## Salmo salar LOC106579285 Cytosolic non-specific dipeptidase-like

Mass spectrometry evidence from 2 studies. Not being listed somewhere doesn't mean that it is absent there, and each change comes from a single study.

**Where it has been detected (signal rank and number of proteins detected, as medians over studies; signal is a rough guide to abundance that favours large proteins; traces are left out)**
• telencephalon: no. 250 of 9700 (1 study)
• medulla oblongata: no. 250 of 9100 (1 study)
• optic tectum: no. 250 of 9400 (1 study)
• cerebellum: no. 370 of 9300 (1 study)
• pituitary gland: no. 1300 of 9400 (1 study)
• blood serum: no. 300 of 440 (1 study)